# Diacetyl reductase [(S)-acetoin forming] (SAOUHSC_00086) in Staphylococcus aureus

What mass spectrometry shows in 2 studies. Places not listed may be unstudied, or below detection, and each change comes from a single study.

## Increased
- ciprofloxacin-resistant Staphylococcus aureus (strain NCTC 8325 background); A549 cell infection environment vs TSB medium: 4.3-fold (n=3)
- ciprofloxacin-sensitive Staphylococcus aureus (strain NCTC 8325 background); A549 cell infection environment vs TSB medium: 2.6-fold (n=3)
- Staphylococcus aureus USA300 JE2 strains grown in Mueller-Hinton broth; monensin-resistant mutant 3 vs susceptible parent strain: 1.8-fold (n=2)

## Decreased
- Staphylococcus aureus USA300 JE2 strains grown in Mueller-Hinton broth; monensin-resistant mutant 2 vs susceptible parent strain: 1.9-fold (n=2)